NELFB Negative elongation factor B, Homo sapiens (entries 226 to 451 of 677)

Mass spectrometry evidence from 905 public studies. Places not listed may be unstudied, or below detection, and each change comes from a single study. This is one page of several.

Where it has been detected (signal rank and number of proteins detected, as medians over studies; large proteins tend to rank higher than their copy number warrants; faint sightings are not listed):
  SET-2 cells | rank 2200 of 5900 (1 study)
  MO3.13 cells | rank 1600 of 3100 (1 study)
  HAP1 cells | rank 2400 of 7100 (11 studies, middle half 2300 to 3100)
  SD-1 cells | rank 2200 of 5700 (1 study)
  pericytes (Homo sapiens with Severe acute respiratory syndrome coronavirus 2) | rank 2300 of 6500 (1 study)
  enteroids | rank 2300 of 6300 (1 study)
  double-positive cells | rank 2200 of 5800 (1 study)
  pericytes (Homo sapiens with Human immunodeficiency virus 1 with Severe acute respiratory syndrome coronavirus 2) | rank 2300 of 6500 (1 study)
  low-grade serous ovarian cancer cells | rank 1700 of 3400 (1 study)
  liver sinusoidal endothelial cells | rank 2400 of 6800 (1 study)
  Ramos cells | rank 2200 of 5500 (4 studies, 1100 to 2500)
  Huh7 cells | rank 2500 of 7400 (9 studies, middle half 2400 to 2600)
  OCI-AML3 cells | rank 1900 of 4100 (3 studies, 940 to 2600)
  CD8+ CAR-T cells | rank 2300 of 6400 (1 study)
  ERα-CALUX cells | rank 2000 of 4700 (1 study)
  EBC-1 cells | rank 2100 of 5000 (2 studies, 1800 to 2300)
  astrocytes (Homo sapiens with Severe acute respiratory syndrome coronavirus 2) | rank 2200 of 5600 (1 study)
  memory T cells | rank 2200 of 5500 (1 study)
  iPSC-derived endothelial cells | rank 2400 of 6700 (1 study)
  MIA PaCa-2 cells | rank 2300 of 6100 (8 studies, middle half 2100 to 2600)
  HEK293 Flp-In cells | rank 2700 of 8400 (1 study)
  SK-OV-3 cells | rank 2000 of 4900 (2 studies, 1400 to 2700)
  UPMD2 cells | rank 1700 of 3200 (1 study)
  SK-N-SH cells (Homo sapiens with Severe acute respiratory syndrome coronavirus 2) | rank 2000 of 4600 (1 study)
  Calu-3 cells (Homo sapiens with Severe acute respiratory syndrome coronavirus 2) | rank 2500 of 7400 (4 studies, 2300 to 3100)
  prostate cancer organoids | rank 2500 of 7100 (1 study)
  iPSC-derived dopaminergic neurons | rank 2800 of 8800 (1 study)
  Capan-2 cells | rank 2100 of 4900 (1 study)
  peripheral blood AML blasts | rank 2200 of 5500 (1 study)
  Burkitt lymphoma tumor | rank 2100 of 4900 (1 study)
  soleus muscle | rank 2300 of 5800 (1 study)
  DU145 cells | rank 2300 of 6200 (2 studies, 2000 to 2700)
  prostate cancer cells | rank 2700 of 8400 (2 studies, 2300 to 3200)
  cerebral organoids | rank 2300 of 6100 (6 studies, 1400 to 2800)
  A431 cells | rank 2700 of 7900 (3 studies, 2300 to 3200)
  EA.hy926 cells | rank 2700 of 7900 (2 studies, 2000 to 3300)
  H1299 cells | rank 2600 of 7300 (3 studies, 1300 to 3100)
  pancreatic tumor | rank 2700 of 8200 (2 studies, 2500 to 3000)
  patient-derived glioblastoma cells | rank 1900 of 4100 (1 study)
  medulloblastoma tumor | rank 2800 of 8300 (1 study)
  AMO-1 cells | rank 2200 of 5300 (1 study)
  Calu-3 cells | rank 2600 of 7400 (2 studies, 2300 to 2900)
  OV81.2 cells | rank 2600 of 7200 (1 study)
  iPSC-derived podocytes | rank 1800 of 3400 (1 study)
  ACH-3P cells | rank 1500 of 2600 (1 study)
  induced neurons | rank 2700 of 7600 (3 studies, 980 to 3600)
  SKOV3-IP1 cells | rank 2400 of 6300 (1 study)
  LUHMES cells | rank 2100 of 4700 (2 studies, 1800 to 2400)
  NT2-D1 cells | rank 2100 of 4800 (1 study)
  ovarian clear cell carcinoma cells | rank 2400 of 6100 (1 study)
  HPAF-II cells | rank 2200 of 4900 (1 study)
  LNCaP cells | rank 2400 of 6100 (6 studies, 1500 to 3100)
  intestinal epithelial cell monolayers | rank 2300 of 5500 (1 study)
  A-498 cells | rank 2600 of 7400 (1 study)
  A375 cells | rank 2400 of 6000 (13 studies, middle half 1700 to 2600)
  WM239A cells | rank 2600 of 7200 (1 study)
  A549 cells | rank 2500 of 6500 (23 studies, middle half 2000 to 3200)
  A549 cells (Homo sapiens with Severe acute respiratory syndrome coronavirus 2) | rank 2400 of 6000 (2 studies, 1900 to 2900)
  Huh7 cells (Homo sapiens with MERS coronavirus) | rank 2600 of 6900 (1 study)
  SIG-M5 cells | rank 2400 of 5800 (1 study)
  OE33 cells | rank 2100 of 4600 (2 studies, 2000 to 2200)
  glioblastoma cells | rank 2600 of 7200 (3 studies, 2500 to 3200)
  pancreatic duct-like organoids | rank 2200 of 5200 (2 studies, 2100 to 2400)
  neutrophils | rank 2000 of 4100 (2 studies, 1800 to 2200)
  A549 cells (Homo sapiens with Influenza A virus) | rank 2600 of 7100 (4 studies, 2100 to 3700)
  HUVEC-CS cells | rank 2400 of 5900 (1 study)
  BE(2)-C cells | rank 2700 of 7400 (1 study)
  pancreatic cancer cell lines | rank 1900 of 3500 (1 study)
  OKF6/TERT1 cells | rank 2000 of 4100 (1 study)
  fibroblasts (Homo sapiens with Murine respirovirus) | rank 2700 of 7300 (1 study)
  A375R cells | rank 2400 of 5600 (1 study)
  TT cells | rank 2900 of 8100 (1 study)
  UPMM3 cells | rank 1800 of 3200 (1 study)
  H9 embryonic stem cells | rank 2100 of 4600 (1 study)
  293T cells (Homo sapiens with Severe acute respiratory syndrome coronavirus 2) | rank 2800 of 7600 (1 study)
  Caco-2 cells | rank 2300 of 5200 (5 studies, 1100 to 3200)
  cardiac organoids | rank 2200 of 5000 (2 studies, 2200 to 2300)
  iPSC-derived myoblasts | rank 2400 of 5700 (1 study)
  ABC-1 cells | rank 1800 of 3300 (1 study)
  HEL cells | rank 2400 of 5500 (1 study)
  ALL-SIL cells | rank 1900 of 3300 (1 study)
  coronary artery smooth muscle cells | rank 2000 of 3800 (1 study)
  LM3 cells | rank 2300 of 5300 (1 study)
  Huh1 cells | rank 2500 of 5900 (2 studies, 2000 to 2900)
  cortical plate | rank 1600 of 2600 (1 study)
  Merkel cell carcinoma xenograft tumor (Homo sapiens with Mus musculus) | rank 3300 of 11000 (1 study)
  transplanted colon organoids | rank 2200 of 4700 (1 study)
  cultured breast cell line | rank 2700 of 6900 (1 study)
  SU.86.86 cells | rank 2900 of 7900 (1 study)
  NIH:OVCAR-3 cells | rank 2300 of 4900 (1 study)
  SW620 cells | rank 2700 of 6800 (3 studies, 1500 to 3300)
  exocrine pancreas | rank 2500 of 5800 (2 studies, 2300 to 2700)
  RT-112 cells | rank 1700 of 2600 (1 study)
  MRC-5 cells (Homo sapiens with Simian adenovirus Y25 with Severe acute respiratory syndrome coronavirus 2) | rank 2500 of 5900 (1 study)
  PC-3 cells | rank 2600 of 6400 (9 studies, middle half 2200 to 3100)
  QBI-293 cells | rank 2700 of 7000 (1 study)
  ME-1 cells | rank 2500 of 5800 (1 study)
  epithelial cells | rank 1800 of 2900 (1 study)
  myotubes | rank 2300 of 4800 (1 study)
  LN-18 cells | rank 1600 of 2300 (1 study)
  hTERT RPE-1 cells | rank 2800 of 7100 (3 studies, 2500 to 3500)
  iPSC-derived cardiomyocytes | rank 2600 of 6200 (5 studies, 2000 to 3500)
  H4 neuroglioma cells | rank 1900 of 3500 (1 study)
  heart left ventricle | rank 2700 of 6800 (2 studies, 1600 to 3900)
  NUGC cells | rank 1600 of 2200 (1 study)
  HepAD38 cells | rank 2200 of 4400 (1 study)
  lung tumor | rank 2700 of 6600 (3 studies, 2100 to 3200)
  143B cells | rank 2200 of 4500 (1 study)
  MRC-5 cells | rank 2300 of 4700 (2 studies, 2100 to 2500)
  SeAx cells | rank 2000 of 3500 (1 study)
  jejunal enteroids | rank 2700 of 6700 (1 study)
  placenta | rank 1700 of 2500 (1 study)
  colorectal adenoma | rank 2400 of 5200 (2 studies, 2300 to 2500)
  peripheral blood leukocytes | rank 2100 of 4100 (1 study)
  CD3+ T cells | rank 1900 of 3100 (1 study)
  DKFZ-BT66 cells | rank 2500 of 5700 (1 study)
  iPSC-derived retinal pigment epithelium | rank 2900 of 7600 (1 study)
  HL-60 cells | rank 2500 of 5500 (4 studies, 1500 to 3400)
  fibroblasts | rank 2800 of 6800 (5 studies, 1600 to 3400)
  DLD-1 cells | rank 2300 of 4600 (7 studies, 1800 to 2900)
  HFF-1 cells (Homo sapiens with Monkeypox virus) | rank 1900 of 3000 (1 study)
  MAST109 cells | rank 3200 of 8700 (1 study)
  A549-ACE2 cells | rank 2500 of 5700 (3 studies, 2400 to 3500)
  THP-1 macrophages | rank 2500 of 5500 (7 studies, 1700 to 3500)
  HT-1080 cells | rank 2400 of 5000 (5 studies, 1900 to 2900)
  cancer-associated fibroblasts | rank 2800 of 6700 (2 studies, 2100 to 3500)
  conventional CD4+ T cells | rank 1900 of 3000 (1 study)
  293T cells | rank 2500 of 5400 (2 studies, 2200 to 2800)
  HGEK-16 gingival keratinocytes (Homo sapiens with Aggregatibacter aphrophilus) | rank 2000 of 3300 (1 study)
  iPSC-derived cortical neurons | rank 2500 of 5500 (2 studies, 2100 to 2900)
  SW480 and SW620 cells | rank 2100 of 3700 (1 study)
  HGEK-16 gingival keratinocytes (Homo sapiens with Aggregatibacter actinomycetemcomitans) | rank 2000 of 3300 (1 study)
  MD55A3 cells | rank 3000 of 7700 (1 study)
  bone marrow mesenchymal stem cells | rank 2500 of 5500 (2 studies, 2200 to 2900)
  SQ20B cells | rank 1900 of 3200 (1 study)
  kidney tubular epithelial cells | rank 3300 of 9200 (1 study)
  A431/CCKBR cells | rank 2000 of 3500 (1 study)
  dermal lymphatic endothelial cells | rank 2300 of 4600 (1 study)
  HSMM-C3 cells | rank 2200 of 4100 (1 study)
  OCI-Ly1 cells | rank 3100 of 7900 (1 study)
  tumor | rank 2700 of 6200 (1 study)
  A549 cells (Homo sapiens with Influenza B virus) | rank 2500 of 5300 (1 study)
  A549-ACE2 cells (Homo sapiens with Severe acute respiratory syndrome coronavirus 2) | rank 2600 of 5700 (3 studies, 2300 to 3700)
  H4 cells | rank 2500 of 5100 (1 study)
  skin | rank 2100 of 3700 (3 studies, 1800 to 3300)
  IGROV1 cells | rank 2500 of 5200 (1 study)
  OVCAR-8 cells | rank 2800 of 6300 (2 studies, 2300 to 3200)
  placenta barrier model | rank 2900 of 7000 (1 study)
  UPMM2 cells | rank 1900 of 3000 (1 study)
  JHOC-5 cells | rank 2900 of 6900 (2 studies, 2600 to 3200)
  tumor pericytes | rank 2600 of 5600 (1 study)
  pancreatic cancer cells | rank 2900 of 7000 (2 studies, 2700 to 3200)
  HSC-6 cells | rank 2000 of 3200 (1 study)
  MEG-01 cells | rank 3000 of 7300 (2 studies, 2900 to 3200)
  chronic lymphocytic leukemia cells | rank 2200 of 3800 (3 studies, 1500 to 2400)
  HGEK-16 gingival keratinocytes | rank 2000 of 3100 (1 study)
  A549-hACE2 cells (Homo sapiens with Severe acute respiratory syndrome coronavirus 2) | rank 2900 of 6700 (1 study)
  thymus | rank 2000 of 3100 (1 study)
  HPNE cells | rank 2500 of 4900 (1 study)
  HGEK-16 gingival keratinocytes (Homo sapiens with Aggregatibacter aphrophilus with Aggregatibacter actinomycetemcomitans) | rank 2000 of 3300 (1 study)
  regulatory T cells | rank 2000 of 3100 (1 study)
  foreskin fibroblasts | rank 3000 of 7200 (1 study)
  NCI-H292 cells | rank 2700 of 6000 (1 study)
  astrocytes | rank 2500 of 4800 (2 studies, 2300 to 2700)
  mature monocyte-derived dendritic cells (Homo sapiens with human herpesvirus 2) | rank 2200 of 3800 (1 study)
  HMEC-1 cells | rank 2100 of 3300 (1 study)
  pancreatic neuroendocrine neoplasm | rank 3000 of 7000 (1 study)
  trophoblast stem cells | rank 2600 of 5200 (2 studies, 1800 to 3300)
  A1847 cells | rank 2400 of 4400 (1 study)
  adrenal gland | rank 3000 of 6900 (2 studies, 2600 to 3300)
  hematopoietic stem cells | rank 2100 of 3500 (1 study)
  urothelial tumoroids | rank 2200 of 3800 (1 study)
  AC16 cells (Homo sapiens with Severe acute respiratory syndrome coronavirus 2) | rank 2400 of 4400 (1 study)
  DKFZ-BT40 cells | rank 2700 of 5600 (1 study)
  BeWo b30 cells | rank 2300 of 4000 (1 study)
  MDA-MB-468 cells | rank 3000 of 6700 (3 studies, 2400 to 3900)
  LGG275 astrocytoma cells | rank 2600 of 5300 (1 study)
  mesenchymal stem cells | rank 3000 of 6900 (2 studies, 2600 to 3400)
  osteoblasts | rank 3100 of 7100 (1 study)
  differentiated neural progenitor cells | rank 2800 of 5900 (1 study)
  A549-hACE2 cells | rank 3000 of 6700 (1 study)
  WPMY-1 cells | rank 2000 of 3100 (1 study)
  ovarian carcinoma | rank 2400 of 4400 (1 study)
  PL-21 cells | rank 2800 of 5700 (1 study)
  glioblastoma stem cells | rank 2100 of 3400 (1 study)
  breast tumor | rank 2800 of 5800 (2 studies, 2400 to 3100)
  RPMI-8226 cells | rank 2900 of 6200 (2 studies, 2500 to 3200)
  OE19 cells | rank 2100 of 3200 (1 study)
  SNU-387 cells | rank 2900 of 6300 (2 studies, 2700 to 3200)
  lung | rank 2800 of 5800 (5 studies, 720 to 3400)
  pancreatic islets | rank 2800 of 5800 (2 studies, 2700 to 2900)
  CaOV3 cells | rank 2600 of 5000 (1 study)
  epidermis of skin equivalent | rank 2200 of 3700 (1 study)
  granulosa cells | rank 2700 of 5200 (2 studies, 2000 to 3300)
  HFFF-TERT fibroblasts (Homo sapiens with Vaccinia virus) | rank 3100 of 6900 (2 studies, 1900 to 4300)
  pancreas | rank 2900 of 6300 (2 studies, 2100 to 3800)
  HFFF-TERT fibroblasts | rank 3100 of 6900 (2 studies, 1900 to 4200)
  brain endothelial cells | rank 3400 of 8500 (1 study)
  imBMEP-A cells | rank 2200 of 3500 (1 study)
  OMM2.5 cells | rank 2100 of 3400 (1 study)
  iPSC-derived microglia | rank 3000 of 6700 (2 studies, 2900 to 3200)
  bladder cancer cell lines | rank 2600 of 4900 (1 study)
  IMR-32 cells | rank 2100 of 3200 (1 study)
  HK-2 cells | rank 2500 of 4600 (2 studies, 2200 to 2800)
  KCNR cells | rank 3500 of 8700 (1 study)
  Huh7 cells (Homo sapiens with Severe acute respiratory syndrome coronavirus 2) | rank 2900 of 5900 (2 studies, 2800 to 2900)
  MDA-MB-231-LM2 cells | rank 2800 of 5600 (1 study)
  SUM159PT cells | rank 2800 of 5600 (5 studies, 1600 to 3300)
  GP2d cells | rank 3000 of 6200 (1 study)
  aortic endothelial cells | rank 3000 of 6100 (2 studies, 2400 to 3500)
  dermal fibroblasts | rank 3000 of 6200 (4 studies, 2400 to 4100)
  RH36 cells | rank 2500 of 4300 (1 study)
  HFF-1 cells (Homo sapiens with Human betaherpesvirus 5) | rank 2700 of 5100 (1 study)
  KM12C cells | rank 3100 of 6800 (1 study)
  kidney endothelial cells | rank 3500 of 8500 (1 study)
  urothelial cells | rank 3300 of 7500 (1 study)
  Mast97 cells | rank 3600 of 8700 (1 study)
  urothelial cells (Homo sapiens with BK polyomavirus) | rank 3300 of 7500 (1 study)
  KGN cells | rank 2400 of 4100 (3 studies, 1900 to 3100)
  renal proximal tubular epithelial cells (Homo sapiens with BK polyomavirus) | rank 3300 of 7500 (1 study)
  iPSC-derived neurons | rank 3300 of 7500 (4 studies, 2500 to 3700)
  stem cell-derived islets | rank 2600 of 4700 (1 study)
  JSQ-3 cells | rank 2200 of 3300 (1 study)
  CD4+ T cells | rank 3400 of 7700 (2 studies, 2300 to 4400)
  renal proximal tubular epithelial cells | rank 3300 of 7500 (1 study)
  cerebral cortex | rank 2900 of 5500 (1 study)